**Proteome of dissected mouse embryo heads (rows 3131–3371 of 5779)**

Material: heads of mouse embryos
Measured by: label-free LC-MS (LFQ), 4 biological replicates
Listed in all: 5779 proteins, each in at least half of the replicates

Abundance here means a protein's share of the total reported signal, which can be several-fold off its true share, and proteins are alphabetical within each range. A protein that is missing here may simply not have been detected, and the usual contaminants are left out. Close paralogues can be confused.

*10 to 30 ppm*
Abi2 – Abl interactor 2
Abitram – Protein Abitram
Abl2 – Tyrosine-protein kinase ABL2
Agfg1 – Arf-GAP domain and FG repeat-containing protein 1
Akap13 – A-kinase anchor protein 13
Aldh1a3 – Retinaldehyde dehydrogenase 3
Arhgap28 – Rho GTPase-activating protein 28
Arih2 – E3 ubiquitin-protein ligase ARIH2
Arl6 – ADP-ribosylation factor-like protein 6
Arrb2 – Beta-arrestin-2
Arxes2/Arxes1 – Adipocyte-related X-chromosome expressed sequence 2
Asrgl1 – Isoaspartyl peptidase/L-asparaginase
Atp6v0a1 – V-type proton ATPase 116 kDa subunit a 1
Bag3 – BAG family molecular chaperone regulator 3
Bicd2 – Protein bicaudal D homolog 2
Bola1 – BolA-like protein 1
Brcc3 – Lys-63-specific deubiquitinase BRCC36
Bri3bp – BRI3-binding protein
Bud23 – 18S rRNA (guanine-N(7))-methyltransferase
Casp6 – Caspase-6
Ccdc43 – Coiled-coil domain-containing protein 43
Ccdc85c – Coiled-coil domain-containing protein 85C
Ccdc9 – Coiled-coil domain-containing protein 9
Ccnd2 – G1/S-specific cyclin-D2
Ccnt1 – Cyclin-T1
Cdca7l – Cell division cycle-associated 7-like protein
Cdk5rap2 – CDK5 regulatory subunit-associated protein 2
Cdk5rap3 – CDK5 regulatory subunit-associated protein 3
Cdkal1 – Threonylcarbamoyladenosine tRNA methylthiotransferase
Cdkn2aipnl – CDKN2AIP N-terminal-like protein
Cep43 – Centrosomal protein 43
Chmp1a – Charged multivesicular body protein 1a
Chp1 – Calcineurin B homologous protein 1
Ciao1 – Probable cytosolic iron-sulfur protein assembly protein CIAO1
Cks2 – Cyclin-dependent kinases regulatory subunit 2
Cmas – N-acylneuraminate cytidylyltransferase
Coa7 – Cytochrome c oxidase assembly factor 7
Coasy – Bifunctional coenzyme A synthase
Cog1 – Conserved oligomeric Golgi complex subunit 1
Cog4 – Conserved oligomeric Golgi complex subunit 4
Cog7 – Conserved oligomeric Golgi complex subunit 7
Coil – Coilin
Col1a1 – Collagen alpha-1(I) chain
Col1a2 – Collagen alpha-2(I) chain
Cox7a2l – Cytochrome c oxidase subunit 7A2-like, mitochondrial
Cox7c – Cytochrome c oxidase subunit 7C, mitochondrial
Cpq – Carboxypeptidase Q
Crebbp – Histone lysine acetyltransferase CREBBP
Creld2 – Protein disulfide isomerase Creld2
Crot – Peroxisomal carnitine O-octanoyltransferase
Cxxc1 – CXXC-type zinc finger protein 1
Dapk3 – Death-associated protein kinase 3
Dbp – D site-binding protein
Dbt – Lipoamide acyltransferase component of branched-chain alpha-keto acid dehydrogenase complex, mitochondrial
Dennd6a – Protein DENND6A
Dgcr8 – Microprocessor complex subunit DGCR8
Dhps – Deoxyhypusine synthase
Dhx16 – Pre-mRNA-splicing factor ATP-dependent RNA helicase DHX16
Dhx33 – ATP-dependent RNA helicase DHX33
DSCC1 – Sister chromatid cohesion protein DCC1
Dynll2 – Dynein light chain 2, cytoplasmic
Ech1 – Delta(3,5)-Delta(2,4)-dienoyl-CoA isomerase, mitochondrial
Eci2 – Enoyl-CoA delta isomerase 2
Eif4a2 – Eukaryotic initiation factor 4A-II
Eif4e2 – Eukaryotic translation initiation factor 4E type 2
Eri1 – 3'-5' exoribonuclease 1
Etfdh – Electron transfer flavoprotein-ubiquinone oxidoreductase, mitochondrial
Exoc3 – Exocyst complex component 3
Exoc5 – Exocyst complex component 5
Ezh2 – Histone-lysine N-methyltransferase EZH2
Fbxl18 – Uncharacterized protein
Fdxr – NADPH:adrenodoxin oxidoreductase, mitochondrial
Fga – Fibrinogen alpha chain
Fgg – Fibrinogen gamma chain
Flrt3 – Leucine-rich repeat transmembrane protein FLRT3
Fnbp4 – Formin-binding protein 4
Fndc3a – Fibronectin type-III domain-containing protein 3A
Foxk1 – Forkhead box protein K1
Fsaf1 – 40S small subunit processome assembly factor 1
Fstl1 – Follistatin-related protein 1
Galnt7 – N-acetylgalactosaminyltransferase 7
Gap43 – Neuromodulin
Gcdh – Glutaryl-CoA dehydrogenase, mitochondrial
Gclc – Glutamate--cysteine ligase catalytic subunit
Gfm2 – Ribosome-releasing factor 2, mitochondrial
Ghitm – Growth hormone-inducible transmembrane protein
Gid8 – Glucose-induced degradation protein 8 homolog
Gnpnat1 – Glucosamine 6-phosphate N-acetyltransferase
Golga5 – Golgin subfamily A member 5
Gpatch4 – G patch domain-containing protein 4
Gpatch8 – G patch domain-containing protein 8
Gphn – Gephyrin
Gpn1 – GPN-loop GTPase 1
Gprasp1 – G-protein coupled receptor-associated sorting protein 1
Gtse1 – G2 and S phase-expressed protein 1
Guk1 – Guanylate kinase
Hars2 – Histidine--tRNA ligase, mitochondrial
Haus1 – HAUS augmin-like complex subunit 1
Hdgfl3 – Hepatoma-derived growth factor-related protein 3
Heatr5b – HEAT repeat-containing protein 5B
Heatr6 – HEAT repeat-containing protein 6
Herc2 – E3 ubiquitin-protein ligase HERC2
Hexim1 – Protein HEXIM1
Hmg20a – High mobility group protein 20A
Homer3 – Homer protein homolog 3
Hs1bp3 – HCLS1-binding protein 3
Hspa13 – Heat shock 70 kDa protein 13
Htt – Huntingtin
Igf2 – Insulin-like growth factor 2
Iqcb1 – IQ calmodulin-binding motif-containing protein 1
Iqgap3 – IQ motif containing GTPase activating protein 3
Khdrbs3 – KH domain-containing, RNA-binding, signal transduction-associated protein 3
Kif5c – Kinesin heavy chain isoform 5C
Kmt2b – Histone-lysine N-methyltransferase 2B
Lamb2 – Laminin subunit beta-2
Lamtor2 – Ragulator complex protein LAMTOR2
Lcp1 – Plastin-2
Mapk7 – Mitogen-activated protein kinase 7
Mecr – Enoyl-[acyl-carrier-protein] reductase, mitochondrial
Med16 – Mediator of RNA polymerase II transcription subunit 16
Med20 – Mediator of RNA polymerase II transcription subunit 20
Mepce – 7SK snRNA methylphosphate capping enzyme
Mettl1 – tRNA (guanine-N(7)-)-methyltransferase
Mga – MAX gene-associated protein
Minpp1 – Multiple inositol polyphosphate phosphatase 1
Mpdz – Multiple PDZ domain protein
Mrpl20 – Large ribosomal subunit protein bL20m
Mrpl23 – Large ribosomal subunit protein uL23m
Mrpl40 – Large ribosomal subunit protein mL40
Mrpl53 – Large ribosomal subunit protein mL53
Mrpl58 – Large ribosomal subunit protein mL62
Mrps18b – Small ribosomal subunit protein mS40
Mrps28 – Small ribosomal subunit protein bS1m
Mrrf – Ribosome-recycling factor, mitochondrial
Msh3 – DNA mismatch repair protein
Msra – Mitochondrial peptide methionine sulfoxide reductase
Nanp – N-acylneuraminate-9-phosphatase
Naxd – ATP-dependent (S)-NAD(P)H-hydrate dehydratase
Nbn – Nibrin
Ndufa5 – NADH dehydrogenase [ubiquinone] 1 alpha subcomplex subunit 5
Ndufs8 – NADH dehydrogenase [ubiquinone] iron-sulfur protein 8, mitochondrial
Nefm – Neurofilament medium polypeptide
Nelfe – Negative elongation factor E
Nfs1 – Cysteine desulfurase
Nipsnap3b – Protein NipSnap homolog 3B
Nom1 – Nucleolar MIF4G domain-containing protein 1
Nucks1 – Nuclear ubiquitous casein and cyclin-dependent kinase substrate 1
Nudt3 – Diphosphoinositol polyphosphate phosphohydrolase 1
Osbp – Oxysterol-binding protein 1
Otud6b – Deubiquitinase OTUD6B
Palm – Paralemmin-1
Pals1 – Protein PALS1
Pcf11 – Pre-mRNA cleavage complex 2 protein Pcf11
Pctp – Phosphatidylcholine transfer protein
Pcyox1l – Prenylcysteine oxidase 1-like
Pcyt1a – Choline-phosphate cytidylyltransferase A
Pdcd2 – Programmed cell death protein 2
Pdk1 – [Pyruvate dehydrogenase (acetyl-transferring)] kinase isozyme 1, mitochondrial
Pdxk – Pyridoxal kinase
Peg10 – Retrotransposon-derived protein PEG10
Pfn2 – Profilin-2
Phf3 – PHD finger protein 3
Pi4ka – Phosphatidylinositol 4-kinase alpha
Pip4k2b – Phosphatidylinositol 5-phosphate 4-kinase type-2 beta
Plin2 – Perilipin-2
Pnkp – Bifunctional polynucleotide phosphatase/kinase
Pofut1 – GDP-fucose protein O-fucosyltransferase 1
Polr2j – DNA-directed RNA polymerase II subunit RPB11
Ppil3 – Peptidyl-prolyl cis-trans isomerase-like 3
Ppp2r5a – Serine/threonine-protein phosphatase 2A 56 kDa regulatory subunit alpha isoform
Ppp2r5e – Serine/threonine-protein phosphatase 2A 56 kDa regulatory subunit epsilon isoform
Ppp6r1 – Serine/threonine-protein phosphatase 6 regulatory subunit 1
Prcc – Papillary Renal Cell carcinoma (Translocation-associated)
Prkaa1 – 5'-AMP-activated protein kinase catalytic subunit alpha-1
Pwwp3a – PWWP domain-containing DNA repair factor 3A
Rab3gap1 – Rab3 GTPase-activating protein catalytic subunit
Rab8b – Ras-related protein Rab-8B
Rabep2 – Rab GTPase-binding effector protein 2
Rbfox2 – RNA binding protein fox-1 homolog 2
Rbm42 – RNA-binding protein 42
Rexo2 – Oligoribonuclease, mitochondrial
Rhot2 – Mitochondrial Rho GTPase 2
Rnf113a2 – Ring finger protein 113A2
Rngtt – mRNA-capping enzyme
Rps6kb1 – Ribosomal protein S6 kinase beta-1
Rrp15 – RRP15-like protein
Sars2 – Serine--tRNA ligase, mitochondrial
Sdcbp – Syntenin-1
Setd2 – Histone-lysine N-methyltransferase SETD2
Shc1 – SHC-transforming protein 1
Skp2 – S-phase kinase-associated protein 2
Smad3 – Mothers against decapentaplegic homolog 3
Smarcc2 – SWI/SNF complex subunit SMARCC2
Smg6 – Telomerase-binding protein EST1A
Snx18 – Sorting nexin-18
Sos1 – Son of sevenless homolog 1
Spag5 – Sperm-associated antigen 5
Sparc – SPARC
Sptlc1 – Serine palmitoyltransferase 1
Sptlc2 – Serine palmitoyltransferase 2
Stk26 – Serine/threonine-protein kinase 26
Stk39 – STE20/SPS1-related proline-alanine-rich protein kinase
Strip1 – Striatin-interacting protein 1
Stxbp2 – Syntaxin-binding protein 2
Tars2 – Threonine--tRNA ligase, mitochondrial
Tax1bp1 – Tax1-binding protein 1 homolog
Tax1bp3 – Tax1-binding protein 3
Terf2ip – Telomeric repeat-binding factor 2-interacting protein 1
Tgfbr1 – TGF-beta receptor type-1
Thg1l – Probable tRNA(His) guanylyltransferase
Thoc7 – THO complex subunit 7 homolog
Tia1 – Cytotoxic granule associated RNA binding protein TIA1
Tlk2 – Serine/threonine-protein kinase tousled-like 2
Tmem9 – Proton-transporting V-type ATPase complex assembly regulator TMEM9
Tmx3 – Protein disulfide-isomerase TMX3
Tnni1 – Troponin I, slow skeletal muscle
Toe1 – Target of EGR1 protein 1
Tox4 – TOX high mobility group box family member 4
Tp53bp2 – Apoptosis-stimulating of p53 protein 2
Trip10 – Cdc42-interacting protein 4
Trmt5 – tRNA (guanine(37)-N(1))-methyltransferase
Ttc3 – E3 ubiquitin-protein ligase TTC3
Ubr1 – E3 ubiquitin-protein ligase UBR1
Uevld – Ubiquitin-conjugating enzyme E2 variant 3
Uhrf2 – E3 ubiquitin-protein ligase UHRF2
Unc45b – Protein unc-45 homolog B
Usp25 – Ubiquitin carboxyl-terminal hydrolase 25
Utp3 – Something about silencing protein 10
Vkorc1l1 – Vitamin K epoxide reductase complex subunit 1-like protein 1
Vps13c – Intermembrane lipid transfer protein VPS13C
Vps33b – Vacuolar protein sorting-associated protein 33B
Vps52 – Vacuolar protein sorting-associated protein 52 homolog
Wdr76 – WD repeat-containing protein 76
Xpo6 – Exportin-6
Yy1 – Transcriptional repressor protein YY1
Znf385a – Zinc finger protein 385A
Znf428 – Zinc finger protein 428
Znf532 – Zinc finger protein 532
Znf598 – E3 ubiquitin-protein ligase ZNF598
Znf687 – Zinc finger protein 687
Znf771 – Zinc finger protein 771